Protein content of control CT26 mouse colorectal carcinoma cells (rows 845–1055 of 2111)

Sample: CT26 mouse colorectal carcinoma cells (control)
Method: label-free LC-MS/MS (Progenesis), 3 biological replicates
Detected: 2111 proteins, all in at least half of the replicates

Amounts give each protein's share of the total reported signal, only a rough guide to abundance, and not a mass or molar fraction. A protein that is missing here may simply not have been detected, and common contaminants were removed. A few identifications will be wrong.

845. Psmb1, Proteasome subunit beta type-1  100 ppm
846. Itpa, Inosine triphosphate pyrophosphatase  100 ppm
847. Snrnp70, U1 small nuclear ribonucleoprotein 70 kDa  100 ppm
848. Idh3g, Isocitrate dehydrogenase [NAD] subunit gamma 1, mitochondrial  100 ppm
849. Mtco2, Cytochrome c oxidase subunit 2  100 ppm
850. Sumo1, Small ubiquitin-related modifier 1  100 ppm
851. Psmd14, 26S proteasome non-ATPase regulatory subunit 14  100 ppm
852. Slc25a12, Electrogenic aspartate/glutamate antiporter SLC25A12, mitochondrial  100 ppm
853. Dnm1/Dnm2, Dynamin-1  100 ppm
854. Tsfm, Elongation factor Ts, mitochondrial  100 ppm
855. Dync1li1, Cytoplasmic dynein 1 light intermediate chain 1  100 ppm
856. Acadl, Long-chain specific acyl-CoA dehydrogenase, mitochondrial  100 ppm
857. Hnrnpdl, Heterogeneous nuclear ribonucleoprotein D-like  100 ppm
858. Sucla2, Succinate--CoA ligase [ADP-forming] subunit beta, mitochondrial  100 ppm
859. Tsr1, Pre-rRNA-processing protein TSR1 homolog  100 ppm
860. Hadh, Hydroxyacyl-coenzyme A dehydrogenase, mitochondrial  100 ppm
861. Srsf6, Serine/arginine-rich splicing factor 6  100 ppm
862. Cpne1, Copine-1  100 ppm
863. Ndufa6, NADH dehydrogenase [ubiquinone] 1 alpha subcomplex subunit 6  100 ppm
864. Tmem43, Transmembrane protein 43  99 ppm
865. Snrpe, Small nuclear ribonucleoprotein E  98 ppm
866. Atp5mf, ATP synthase F(0) complex subunit f, mitochondrial  98 ppm
867. Emd, Emerin  97 ppm
868. Qki, KH domain-containing RNA-binding protein QKI  97 ppm
869. Ppfibp1, Liprin-beta-1  97 ppm
870. Hm13, Signal peptide peptidase  97 ppm
871. Ssr4, Translocon-associated protein subunit delta  97 ppm
872. Rsu1, Ras suppressor protein 1  97 ppm
873. Acot7, Cytosolic acyl coenzyme A thioester hydrolase  97 ppm
874. Apbb1ip, Amyloid beta A4 precursor protein-binding family B member 1-interacting protein  96 ppm
875. Thrap3, Thyroid hormone receptor-associated protein 3  96 ppm
876. Npepps, Puromycin-sensitive aminopeptidase  96 ppm
877. Nr3c1, Glucocorticoid receptor  96 ppm
878. Nmt1, Glycylpeptide N-tetradecanoyltransferase 1  96 ppm
879. Atl1/Atl3, Atlastin-1  95 ppm
880. Pafah1b1, Platelet-activating factor acetylhydrolase IB subunit beta  95 ppm
881. Eci1, Enoyl-CoA delta isomerase 1, mitochondrial  95 ppm
882. Raver1, Ribonucleoprotein PTB-binding 1  95 ppm
883. Baz1b, Tyrosine-protein kinase BAZ1B  94 ppm
884. Sfxn1/Sfxn3, Sideroflexin-1  94 ppm
885. Apex1, DNA repair nuclease/redox regulator APEX1  94 ppm
886. Snx9, Sorting nexin-9  94 ppm
887. Sod2, Superoxide dismutase [Mn], mitochondrial  94 ppm
888. Pabpn1l/Pabpn1, Embryonic polyadenylate-binding protein 2  94 ppm
889. Chchd4, Mitochondrial intermembrane space import and assembly protein 40  94 ppm
890. Ppp2r2a/Ppp2r2b/Ppp2r2c/…, Serine/threonine-protein phosphatase 2A 55 kDa regulatory subunit B alpha isoform  94 ppm
891. Slc16a1, Monocarboxylate transporter 1  94 ppm
892. Ctsb, Cathepsin B  93 ppm
893. Rbm8a, RNA-binding protein 8A  93 ppm
894. Slc7a5, Large neutral amino acids transporter small subunit 1  92 ppm
895. Nudt5, ADP-sugar pyrophosphatase  92 ppm
896. Ftl1, Ferritin light chain 1  92 ppm
897. Hcfc1/Hcfc2, Host cell factor 1  91 ppm
898. Atp6v1b2/Atp6v1b1, V-type proton ATPase subunit B, brain isoform  91 ppm
899. Dync1i2, Cytoplasmic dynein 1 intermediate chain 2  91 ppm
900. Erp29, Endoplasmic reticulum resident protein 29  91 ppm
901. Dab2, Disabled homolog 2  91 ppm
902. Arpc5, Actin-related protein 2/3 complex subunit 5  90 ppm
903. Yars2, Tyrosine--tRNA ligase, mitochondrial  90 ppm
904. Pnp, Purine nucleoside phosphorylase  90 ppm
905. Rab6a/Rab6b, Ras-related protein Rab-6A  90 ppm
906. Slc25a13, Electrogenic aspartate/glutamate antiporter SLC25A13, mitochondrial  90 ppm
907. Mrps23, Small ribosomal subunit protein mS23  90 ppm
908. Flii, Protein flightless-1 homolog  89 ppm
909. Ehd2, EH domain-containing protein 2  89 ppm
910. Pds5b, Sister chromatid cohesion protein PDS5 homolog B  89 ppm
911. Copb2, Coatomer subunit beta'  89 ppm
912. Septin9, Septin-9  89 ppm
913. Mtch2, Mitochondrial carrier homolog 2  88 ppm
914. Tcerg1, Transcription elongation regulator 1  88 ppm
915. Eef1e1, Eukaryotic translation elongation factor 1 epsilon-1  88 ppm
916. Ybx3, Y-box-binding protein 3  88 ppm
917. Metap2, Methionine aminopeptidase 2  88 ppm
918. Wdr43, WD repeat-containing protein 43  88 ppm
919. Mad2l1, Mitotic spindle assembly checkpoint protein MAD2A  88 ppm
920. Pfdn2, Prefoldin subunit 2  88 ppm
921. Tbca, Tubulin-specific chaperone A  88 ppm
922. Sgta, Small glutamine-rich tetratricopeptide repeat-containing protein alpha  88 ppm
923. Nudcd2, NudC domain-containing protein 2  87 ppm
924. Psmb7, Proteasome subunit beta type-7  87 ppm
925. Nampt, Nicotinamide phosphoribosyltransferase  87 ppm
926. Mfge8, Lactadherin  87 ppm
927. Rbm25, RNA-binding protein 25  86 ppm
928. Casp3/Casp6, Caspase-3  86 ppm
929. Fxr1, RNA-binding protein FXR1  85 ppm
930. Rab1b/Rab15/Rab13, Ras-related protein Rab-1B  85 ppm
931. Racgap1, Rac GTPase-activating protein 1  85 ppm
932. Sbds, Ribosome maturation protein SBDS  84 ppm
933. Tjp1, Tight junction protein 1  84 ppm
934. Abcb1b/Abcb4/Abcb1a, ATP-dependent translocase ABCB1  84 ppm
935. Nap1l4, Nucleosome assembly protein 1-like 4  84 ppm
936. Uso1, General vesicular transport factor p115  84 ppm
937. Sec23a, Protein transport protein Sec23A  84 ppm
938. Cdc5l, Cell division cycle 5-like protein  83 ppm
939. Abcf1, ATP-binding cassette sub-family F member 1  83 ppm
940. Cfdp1, Craniofacial development protein 1  83 ppm
941. Nat10, RNA cytidine acetyltransferase  83 ppm
942. Cndp2, Cytosolic non-specific dipeptidase  83 ppm
943. Gpd2, Glycerol-3-phosphate dehydrogenase, mitochondrial  83 ppm
944. Ppic, Peptidyl-prolyl cis-trans isomerase C  83 ppm
945. Cops3, COP9 signalosome complex subunit 3  83 ppm
946. Ppp1r7, Protein phosphatase 1 regulatory subunit 7  82 ppm
947. Spart, Spartin  82 ppm
948. Sdhb, Succinate dehydrogenase [ubiquinone] iron-sulfur subunit, mitochondrial  81 ppm
949. Cmpk1, UMP-CMP kinase  81 ppm
950. Wdr36, Protein Wdr36  81 ppm
951. Eps8, Epidermal growth factor receptor kinase substrate 8  79 ppm
952. Rhoa/Rhob, Transforming protein RhoA  79 ppm
953. Hk2/Hkdc1, Hexokinase-2  79 ppm
954. Snrpa, U1 small nuclear ribonucleoprotein A  78 ppm
955. Reep5, Receptor expression-enhancing protein 5  78 ppm
956. Dcps, m7GpppX diphosphatase  78 ppm
957. Rab10, Ras-related protein Rab-10  78 ppm
958. Arpc3, Actin-related protein 2/3 complex subunit 3  78 ppm
959. Prpf31, U4/U6 small nuclear ribonucleoprotein Prp31  78 ppm
960. Uqcrfs1, Cytochrome b-c1 complex subunit Rieske, mitochondrial  78 ppm
961. Tra2a, Transformer-2 protein homolog alpha  78 ppm
962. Sec23b, Protein transport protein Sec23B  78 ppm
963. Lypla1, Acyl-protein thioesterase 1  77 ppm
964. Ftsj3, pre-rRNA 2'-O-ribose RNA methyltransferase FTSJ3  77 ppm
965. Snrpb2, U2 small nuclear ribonucleoprotein B''  77 ppm
966. Mapk3/Map3k3, Mitogen-activated protein kinase 3  77 ppm
967. Ctnna1/Diras1, Catenin alpha-1  77 ppm
968. Polr1c, DNA-directed RNA polymerases I and III subunit RPAC1  77 ppm
969. Eloc, Elongin-C  77 ppm
970. Bop1, Ribosome biogenesis protein BOP1  77 ppm
971. Snrpf, Small nuclear ribonucleoprotein F  77 ppm
972. Ptges, Prostaglandin E synthase  76 ppm
973. Gtpbp4, GTP-binding protein 4  76 ppm
974. Snx1, Sorting nexin-1  76 ppm
975. Nip7, 60S ribosome subunit biogenesis protein NIP7 homolog  76 ppm
976. Gfpt1/Gfpt2, Glutamine--fructose-6-phosphate aminotransferase [isomerizing] 1  75 ppm
977. Luc7l2, Putative RNA-binding protein Luc7-like 2  75 ppm
978. Gdi1, Rab GDP dissociation inhibitor alpha  75 ppm
979. Txndc17, Thioredoxin domain-containing protein 17  75 ppm
980. Pgrmc1, Membrane-associated progesterone receptor component 1  75 ppm
981. Mogs, Mannosyl-oligosaccharide glucosidase  74 ppm
982. Adrm1, Proteasomal ubiquitin receptor ADRM1  74 ppm
983. Srpk1/Srpk3, SRSF protein kinase 1  74 ppm
984. Bag6, Large proline-rich protein BAG6  74 ppm
985. Capn1, Calpain-1 catalytic subunit  74 ppm
986. Hspa2, Heat shock-related 70 kDa protein 2  74 ppm
987. Ilf3, Interleukin enhancer-binding factor 3  74 ppm
988. Smarca4/Smarca2, SWI/SNF-related matrix-associated actin-dependent regulator of chromatin subfamily A member 4  73 ppm
989. Nup155, Nuclear pore complex protein Nup155  73 ppm
990. Wdr12, Ribosome biogenesis protein WDR12  73 ppm
991. Kpna4, Importin subunit alpha-3  73 ppm
992. Glrx3, Glutaredoxin-3  73 ppm
993. Snrpb/Snrpn, Small nuclear ribonucleoprotein-associated protein B  73 ppm
994. Safb/Safb2, Scaffold attachment factor B1  73 ppm
995. Ide, Insulin-degrading enzyme  72 ppm
996. Rnpep, Aminopeptidase B  72 ppm
997. Pdcd5, Programmed cell death protein 5  72 ppm
998. Ewsr1, RNA-binding protein EWS  72 ppm
999. Drg2, Developmentally-regulated GTP-binding protein 2  72 ppm
1000. Naa50, N-alpha-acetyltransferase 50  71 ppm
1001. Itga6, Integrin alpha-6  71 ppm
1002. Sec13, Protein SEC13 homolog  71 ppm
1003. Hmga1, High mobility group protein HMG-I/HMG-Y  71 ppm
1004. Cyp20a1, Cytochrome P450 20A1  71 ppm
1005. Ddx46, Probable ATP-dependent RNA helicase DDX46  71 ppm
1006. Ranbp3, Ran-binding protein 3  71 ppm
1007. Grwd1, Glutamate-rich WD repeat-containing protein 1  71 ppm
1008. Smc1a, Structural maintenance of chromosomes protein 1A  71 ppm
1009. Tomm40, Mitochondrial import receptor subunit TOM40 homolog  70 ppm
1010. Nutf2, Nuclear transport factor 2  70 ppm
1011. Chchd3, MICOS complex subunit Mic19  70 ppm
1012. Far1, Fatty acyl-CoA reductase 1  70 ppm
1013. Sar1a, Small COPII coat GTPase SAR1A  70 ppm
1014. Ergic1, Endoplasmic reticulum-Golgi intermediate compartment protein 1  69 ppm
1015. Pitpnb, Phosphatidylinositol transfer protein beta isoform  69 ppm
1016. Camk2d, Calcium/calmodulin-dependent protein kinase type II subunit delta  69 ppm
1017. Aifm1, Apoptosis-inducing factor 1, mitochondrial  69 ppm
1018. Prpsap1, Phosphoribosyl pyrophosphate synthase-associated protein 1  69 ppm
1019. Tmed9, Transmembrane emp24 domain-containing protein 9  69 ppm
1020. Birc6, Dual E2 ubiquitin-conjugating enzyme/E3 ubiquitin-protein ligase BIRC6  68 ppm
1021. Ppp6c, Serine/threonine-protein phosphatase 6 catalytic subunit  68 ppm
1022. Memo1, Protein MEMO1  68 ppm
1023. Ubqln1, Ubiquilin-1  68 ppm
1024. Sec61a1/Sec61a2, Protein transport protein Sec61 subunit alpha isoform 1  68 ppm
1025. Srp68, Signal recognition particle subunit SRP68  68 ppm
1026. Pgm2, Phosphopentomutase  68 ppm
1027. Fkbp10, Peptidyl-prolyl cis-trans isomerase FKBP10  67 ppm
1028. Aldh9a1, 4-trimethylaminobutyraldehyde dehydrogenase  66 ppm
1029. Rhox5, Homeobox protein Rhox5  66 ppm
1030. Get3, ATPase GET3  65 ppm
1031. Trmt112, Multifunctional methyltransferase subunit TRM112-like protein  65 ppm
1032. Psmd9, 26S proteasome non-ATPase regulatory subunit 9  65 ppm
1033. Cops6, COP9 signalosome complex subunit 6  65 ppm
1034. Ppp2r5c, Serine/threonine-protein phosphatase 2A 56 kDa regulatory subunit gamma isoform  65 ppm
1035. Ap2a2, AP-2 complex subunit alpha-2  65 ppm
1036. Ehd4, EH domain-containing protein 4  65 ppm
1037. Epb41l2, Band 4.1-like protein 2  65 ppm
1038. Fau, Ubiquitin-like FUBI-ribosomal protein eS30 fusion protein  65 ppm
1039. Brix1, Ribosome biogenesis protein BRX1 homolog  65 ppm
1040. Smchd1, Structural maintenance of chromosomes flexible hinge domain-containing protein 1  64 ppm
1041. Timm44, Mitochondrial import inner membrane translocase subunit TIM44  64 ppm
1042. Bcat1, Branched-chain-amino-acid aminotransferase, cytosolic  64 ppm
1043. Dnajc8, DnaJ homolog subfamily C member 8  64 ppm
1044. Prkar2b, cAMP-dependent protein kinase type II-beta regulatory subunit  64 ppm
1045. Nedd8, Ubiquitin-like protein NEDD8  63 ppm
1046. Cops7a, COP9 signalosome complex subunit 7a  63 ppm
1047. Lmo7, Protein Lmo7  63 ppm
1048. Ap2m1, AP-2 complex subunit mu  63 ppm
1049. Nhp2, H/ACA ribonucleoprotein complex subunit 2  63 ppm
1050. Lman1, Protein ERGIC-53  63 ppm
1051. Snw1, SNW domain-containing protein 1  63 ppm
1052. Snx2, Sorting nexin-2  62 ppm
1053. Pitrm1, Presequence protease, mitochondrial  62 ppm
1054. Slc25a11, Mitochondrial 2-oxoglutarate/malate carrier protein  62 ppm
1055. Prpf6, Pre-mRNA-processing factor 6  62 ppm